## A0A8W4FCQ5 Histone H2B in Sus scrofa

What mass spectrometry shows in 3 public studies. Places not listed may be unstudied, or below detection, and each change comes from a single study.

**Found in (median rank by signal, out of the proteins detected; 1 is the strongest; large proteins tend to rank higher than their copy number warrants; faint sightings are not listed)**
  heart — #200 of 2400 (1 study)
  caudate nucleus — #340 of 5100 (1 study)
  cerebral cortex — #1500 of 4600 (1 study)

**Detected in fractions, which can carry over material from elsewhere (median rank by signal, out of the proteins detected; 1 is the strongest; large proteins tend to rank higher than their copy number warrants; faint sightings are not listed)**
  gastric parietal cells, stimulation-associated vesicles — #180 of 2400 (1 study)
  gastric parietal cells, tubulovesicles — #190 of 2400 (1 study)